## srpL (Putative sulfonate ABC transporter, periplasmic sulfonate-binding protein) in Pseudomonas aeruginosa

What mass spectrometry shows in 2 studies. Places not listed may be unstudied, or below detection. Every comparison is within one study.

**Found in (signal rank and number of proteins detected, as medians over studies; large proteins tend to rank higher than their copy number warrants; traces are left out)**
pellicle biofilm; no. 130 of 1800 (1 study)
cultured cells; no. 1500 of 3300 (2 studies, 1500 to 1600)

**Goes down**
Pseudomonas aeruginosa UCBPP-PA14 cells in MOPS minimal medium | nutrient-replete growth vs 48 h nitrogen starvation | 8-fold (n=4)